**Mcat Malonyl-CoA-acyl carrier protein transacylase, Rattus norvegicus [D3ZPF2]**

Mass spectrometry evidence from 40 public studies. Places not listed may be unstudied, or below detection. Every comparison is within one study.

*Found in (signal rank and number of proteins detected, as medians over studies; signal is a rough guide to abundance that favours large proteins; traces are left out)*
spermatids	no. 1300 of 4200 (1 study)
spermatocytes	no. 1600 of 4300 (1 study)
testis	no. 1700 of 4400 (2 studies, 1500 to 1900)
left ventricle	no. 2000 of 5400 (1 study)
right ventricle	no. 2000 of 5300 (1 study)
kidney tubules	no. 2300 of 5900 (1 study)
heart	no. 2200 of 4600 (5 studies, 1700 to 2700)
liver	no. 2000 of 3900 (6 studies, 1800 to 2100)
hippocampus	no. 2800 of 6800 (4 studies, 2200 to 3700)
heart left ventricle	no. 2000 of 3400 (3 studies, 1900 to 2100)
Sertoli cells	no. 2500 of 4400 (1 study)
atrial cardiomyocytes	no. 2500 of 4400 (1 study)
left atrium	no. 3000 of 5600 (1 study)
cerebral cortex	no. 2500 of 3900 (1 study)
glomerulus	no. 3300 of 6200 (1 study)
medial amygdala	no. 2800 of 4500 (1 study)
right atrium	no. 3200 of 5700 (1 study)
NR8383 cells	no. 3400 of 6000 (1 study)
kidney	no. 3700 of 7300 (3 studies, 3000 to 4400)
R28 cells	no. 2900 of 4200 (1 study)
INS-1E cells	no. 4500 of 10000 (1 study)
neurointermediate lobe of pituitary	no. 4100 of 7800 (1 study)
frontal cortex	no. 3600 of 5800 (2 studies, 2700 to 4500)
cortical neurons	no. 3300 of 4700 (1 study)
nucleus accumbens	no. 3700 of 5900 (2 studies, 2900 to 4400)
spinal cord	no. 4100 of 6700 (2 studies, 3800 to 4400)
bone marrow mesenchymal stromal cells	no. 4400 of 7300 (1 study)

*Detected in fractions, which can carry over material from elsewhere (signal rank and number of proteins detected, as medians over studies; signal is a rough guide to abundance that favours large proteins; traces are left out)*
INS-1E cells, membranes	no. 2100 of 9300 (1 study)

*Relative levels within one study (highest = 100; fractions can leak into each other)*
left ventricle 100, right ventricle 95, left atrium 40, right atrium 33
testis 100, kidney 48, skeletal muscle 28, lung 20
fractions of INS-1E cells: membranes 100, nucleus 31, whole 31

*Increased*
angiotumoroid (tumor cells plus microvascular fragments) vs microvascular fragment spheroid — angiotumoroids of primary rat breast tumor cells co-cultured with adipose-derived microvascular fragments in low-attachment culture vs spheroids of rat adipose-derived microvascular fragments grown in low-attachment culture — 1.5× (n=4)
3 days of differentiation vs undifferentiated myoblasts — membrane-enriched fraction of rat L6 myoblast cell line differentiated into myotubes — 1.5× (n=3)
7-day myotubes vs undifferentiated myoblasts — membrane-enriched fraction of rat L6 myoblast cell line differentiated into myotubes — 2.6× (n=3)

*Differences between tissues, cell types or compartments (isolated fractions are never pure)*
membrane fraction vs total lysate — Rattus norvegicus INS-1E cells — 2.6× higher (n=3)
tubules vs glomeruli, after ex vivo perifusion — Rattus norvegicus — 2.3× higher (n=3)
left atrium vs left ventricle — heart tissue of rats — 2.5× lower (n=3)
right atrium vs right ventricle — heart tissue of rats — 2.9× lower (n=3)
testis vs kidney — Rattus norvegicus — 2.1× higher (n=4)
testis vs liver — Rattus norvegicus — 2.1× higher (n=3)